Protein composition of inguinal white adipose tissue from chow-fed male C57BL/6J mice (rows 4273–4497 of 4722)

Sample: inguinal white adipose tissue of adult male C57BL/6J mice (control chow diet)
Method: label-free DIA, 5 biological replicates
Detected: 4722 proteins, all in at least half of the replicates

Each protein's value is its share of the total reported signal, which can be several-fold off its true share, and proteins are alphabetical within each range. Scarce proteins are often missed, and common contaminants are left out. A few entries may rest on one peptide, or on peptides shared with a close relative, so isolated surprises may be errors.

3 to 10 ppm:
gene	protein
Abcc4	ATP-binding cassette sub-family C member 4
Acot11	Acyl-coenzyme A thioesterase 11
Adcy5	Adenylate cyclase type 5
Adcy9	Adenylate cyclase type 9
Adnp	Activity-dependent neuroprotector homeobox protein
Akap9	A-kinase anchor protein 9
Aldob	Fructose-bisphosphate aldolase B
Alg14	UDP-N-acetylglucosamine transferase subunit ALG14
Alx4	Homeobox protein aristaless-like 4
Ampd2	AMP deaminase 2
Antxr2	Anthrax toxin receptor 2
Ap4s1	AP-4 complex subunit sigma-1
Apaf1	Apoptotic protease-activating factor 1
Apba1	Amyloid-beta A4 precursor protein-binding family A member 1
Apoa2	Apolipoprotein A-II
Arfgap3	ADP-ribosylation factor GTPase-activating protein 3
Arfgef1	Brefeldin A-inhibited guanine nucleotide-exchange protein 1
Arhgap27	Rho GTPase-activating protein 27
Arhgap31	Rho GTPase-activating protein 31
Ascc1	Activating signal cointegrator 1 complex subunit 1
Aspscr1	Tether containing UBX domain for GLUT4
Atp6v0a2	V-type proton ATPase 116 kDa subunit a 2
Atp8a1	Phospholipid-transporting ATPase IA
B4galnt1	Beta-1,4 N-acetylgalactosaminyltransferase 1
Bmper	BMP-binding endothelial regulator protein
Bop1	Ribosome biogenesis protein BOP1
Bpifa3	BPI fold-containing family A member 3
Bsdc1	BSD domain-containing protein 1
C3ar1	C3a anaphylatoxin chemotactic receptor
C9orf72	Guanine nucleotide exchange factor C9orf72 homolog
Cand2	Cullin-associated NEDD8-dissociated protein 2
Cap2	Adenylyl cyclase-associated protein 2
Card11	Caspase recruitment domain-containing protein 11
Cask	Peripheral plasma membrane protein CASK
Ccdc88b	Coiled-coil domain-containing protein 88B
Cd81	CD81 antigen
Cdk6	Cyclin-dependent kinase 6
Cebpa	CCAAT/enhancer-binding protein alpha
Cemip2	Cell surface hyaluronidase
Clasp1	CLIP-associating protein 1
Cnnm2	Metal transporter CNNM2
Cnot10	CCR4-NOT transcription complex subunit 10
Cnot3	CCR4-NOT transcription complex subunit 3
Cog1	Conserved oligomeric Golgi complex subunit 1
Cox7a2l	Cytochrome c oxidase subunit 7A2-like, mitochondrial
Cpm	Carboxypeptidase M
Crocc	Rootletin
Ctdp1	RNA polymerase II subunit A C-terminal domain phosphatase
Ctss	Cathepsin S
Cyp4f14	Leukotriene-B4 omega-hydroxylase 3
Cyp51a1	Lanosterol 14-alpha demethylase
Dcaf11	DDB1- and CUL4-associated factor 11
Dclk1	Serine/threonine-protein kinase DCLK1
Dcp1a	mRNA-decapping enzyme 1A
Dctpp1	dCTP pyrophosphatase 1
Def6	Differentially expressed in FDCP 6
Dennd4b	DENN domain-containing protein 4B
Desi1	Desumoylating isopeptidase 1
Dhx32	Putative pre-mRNA-splicing factor ATP-dependent RNA helicase DHX32
Dip2a	Disco-interacting protein 2 homolog A
Dmac2l	ATP synthase subunit s, mitochondrial
Dmxl1	DmX-like protein 1
Egln1	Egl nine homolog 1
Eln	Elastin
Erlin1	Erlin-1
Ero1b	ERO1-like protein beta
F8a1	40-kDa huntingtin-associated protein
Faim	Fas apoptotic inhibitory molecule 1
Far1	Fatty acyl-CoA reductase 1
Fgfr1/Fgfr3	Fibroblast growth factor receptor 1
Fitm1	Fat storage-inducing transmembrane protein 1
Fnbp4	Formin-binding protein 4
Frmd8	FERM domain-containing protein 8
Fyb1	FYN-binding protein 1
Gcc2	GRIP and coiled-coil domain-containing protein 2
Gigyf2	GRB10-interacting GYF protein 2
Gna12	Guanine nucleotide-binding protein subunit alpha-12
Gnl3	Guanine nucleotide-binding protein-like 3
Gpkow	G-patch domain and KOW motifs-containing protein
Gramd4	GRAM domain-containing protein 4
Gulp1	PTB domain-containing engulfment adapter protein 1
Hbs1l	HBS1-like protein
Hccs	Holocytochrome c-type synthase
Heatr6	HEAT repeat-containing protein 6
Hhatl	Protein-cysteine N-palmitoyltransferase HHAT-like protein
Hikeshi	Protein Hikeshi
Hpgd	15-hydroxyprostaglandin dehydrogenase [NAD(+)]
Hscb	Iron-sulfur cluster co-chaperone protein HscB
Ints4	Integrator complex subunit 4
Irf4	Interferon regulatory factor 4
Isca1	Iron-sulfur cluster assembly 1 homolog, mitochondrial
Khk	Ketohexokinase
Kif3a	Kinesin-like protein KIF3A
Kti12	Protein KTI12 homolog
Lpar1	Lysophosphatidic acid receptor 1
Lpcat2	Lysophosphatidylcholine acyltransferase 2
Lrsam1	E3 ubiquitin-protein ligase LRSAM1
Mal2	Protein MAL2
Mavs	Mitochondrial antiviral-signaling protein
Mboat7	Membrane-bound acylglycerophosphatidylinositol O-acyltransferase MBOAT7
Mcu	Calcium uniporter protein, mitochondrial
Men1	Menin
Mfsd5	Molybdate-anion transporter
Micos13	MICOS complex subunit MIC13
Mon1a	Vacuolar fusion protein MON1 homolog A
Mpo	Myeloperoxidase
Mrpl37	Large ribosomal subunit protein mL37
Mtmr6	Phosphatidylinositol-3,5-bisphosphate 3-phosphatase MTMR6
Mtnd5	NADH-ubiquinone oxidoreductase chain 5
Mycbp2	E3 ubiquitin-protein ligase MYCBP2
Myd88	Myeloid differentiation primary response protein MyD88
Myo1f	Unconventional myosin-If
Ncbp3	Nuclear cap-binding protein subunit 3
Ndufaf2	NADH dehydrogenase [ubiquinone] 1 alpha subcomplex assembly factor 2
Ndufs5	NADH dehydrogenase [ubiquinone] iron-sulfur protein 5
Nfkbia	NF-kappa-B inhibitor alpha
Nfkbie	NF-kappa-B inhibitor epsilon
Ninj1	Ninjurin-1
Noc2l	Nucleolar complex protein 2 homolog
Npr1	Atrial natriuretic peptide receptor 1
Nr2c2	Nuclear receptor subfamily 2 group C member 2
Nsmce1	Non-structural maintenance of chromosomes element 1 homolog
Nsun6	tRNA (cytosine(72)-C(5))-methyltransferase NSUN6
Nt5dc1	5'-nucleotidase domain-containing protein 1
Nudt18	8-oxo-dGDP phosphatase NUDT18
Oard1	ADP-ribose glycohydrolase OARD1
Ovca2	Esterase OVCA2
P01674	Ig kappa chain V-III region PC 2154
P01843	Ig lambda-1 chain C region
Pak1ip1	p21-activated protein kinase-interacting protein 1
Pcyox1l	Prenylcysteine oxidase 1-like
Pex12	Peroxisome assembly protein 12
Pex26	Peroxisome assembly protein 26
Pigu	GPI-anchor transamidase component PIGU
Pik3cb	Phosphatidylinositol 4,5-bisphosphate 3-kinase catalytic subunit beta isoform
Pkp4	Plakophilin-4
Plcl2	Inactive phospholipase C-like protein 2
Plek	Pleckstrin
Pm20d1	N-fatty-acyl-amino acid synthase/hydrolase PM20D1
Pnpla6	Patatin-like phospholipase domain-containing protein 6
Pofut2	GDP-fucose protein O-fucosyltransferase 2
Poglut3	Protein O-glucosyltransferase 3
Ppp1r14b	Protein phosphatase 1 regulatory subunit 14B
Prg3	Proteoglycan 3
Prkcb	Protein kinase C beta type
Prkg1	cGMP-dependent protein kinase 1
Ptpn2	Tyrosine-protein phosphatase non-receptor type 2
Pum3	Pumilio homolog 3
Pus7	Pseudouridylate synthase 7 homolog
Pwp1	Periodic tryptophan protein 1 homolog
Q80WR5	UPF0688 protein C1orf174 homolog
Q9CYI0	Protein Njmu-R1
Qtrt2	Queuine tRNA-ribosyltransferase accessory subunit 2
Rab31	Ras-related protein Rab-31
Rabgap1l	Rab GTPase-activating protein 1-like
Rasal3	RAS protein activator like-3
Rbm47	RNA-binding protein 47
Reck	Reversion-inducing cysteine-rich protein with Kazal motifs
Renbp	N-acylglucosamine 2-epimerase
Retreg2	Reticulophagy regulator 2
Rfc4	Replication factor C subunit 4
Rgl2	Ral guanine nucleotide dissociation stimulator-like 2
Rgn	Regucalcin
Rnf14	E3 ubiquitin-protein ligase RNF14
Rogdi	Protein rogdi homolog
Rrp12	RRP12-like protein
S100b	Protein S100-B
Saal1	Protein SAAL1
Scamp1	Secretory carrier-associated membrane protein 1
Scly	Selenocysteine lyase
Scyl1	N-terminal kinase-like protein
Sdc2	Syndecan-2
Siae	Sialate O-acetylesterase
Sike1	Suppressor of IKBKE 1
Slc15a4	Solute carrier family 15 member 4
Slc35b2	Adenosine 3'-phospho 5'-phosphosulfate transporter 1
Slc41a3	Solute carrier family 41 member 3
Slit3	Slit homolog 3 protein
Sltm	SAFB-like transcription modulator
Smug1	Single-strand selective monofunctional uracil DNA glycosylase
Specc1l	Cytospin-A
Spi1	Transcription factor PU.1
Ssbp2/Ssbp3	Single-stranded DNA-binding protein 2
Stat4	Signal transducer and activator of transcription 4
Stat5b	Signal transducer and activator of transcription 5B
Stim2	Stromal interaction molecule 2
Supv3l1	ATP-dependent RNA helicase SUPV3L1, mitochondrial
Svip	Small VCP/p97-interacting protein
Syn1	Synapsin-1
Synpo	Synaptopodin
Synpo2	Synaptopodin-2
Sypl2	Synaptophysin-like protein 2
Tbl3	Transducin beta-like protein 3
Tbrg4	FAST kinase domain-containing protein 4
Tdrd7	Tudor domain-containing protein 7
Tek/Tie1/Musk	Angiopoietin-1 receptor
Thg1l	Probable tRNA(His) guanylyltransferase
Thoc7	THO complex subunit 7 homolog
Thyn1	Thymocyte nuclear protein 1
Tmem106b	Transmembrane protein 106B
Tmem120a	Transmembrane protein 120A
Tmem168	Transmembrane protein 168
Tor2a	Prosalusin
Tpp1	Tripeptidyl-peptidase 1
Traf6	TNF receptor-associated factor 6
Trappc10	Trafficking protein particle complex subunit 10
Trim33	E3 ubiquitin-protein ligase TRIM33
Trim65	E3 ubiquitin-protein ligase TRIM65
Trip6	Thyroid receptor-interacting protein 6
Tssc4	U5 small nuclear ribonucleoprotein TSSC4
Ttpal	Alpha-tocopherol transfer protein-like
Txlng	Gamma-taxilin
Ubap1	Ubiquitin-associated protein 1
Ubr2	E3 ubiquitin-protein ligase UBR2
Ufm1	Ubiquitin-fold modifier 1
Unc45a	Protein unc-45 homolog A
Usp10	Ubiquitin carboxyl-terminal hydrolase 10
Wars2	Tryptophan--tRNA ligase, mitochondrial
Wdr33	pre-mRNA 3' end processing protein WDR33
Xpo4	Exportin-4
Ylpm1	YLP motif-containing protein 1
Zc3h11a	Zinc finger CCCH domain-containing protein 11A
Zfr	Zinc finger RNA-binding protein
Zng1	Zinc-regulated GTPase metalloprotein activator 1
Zzef1	Zinc finger ZZ-type and EF-hand domain-containing protein 1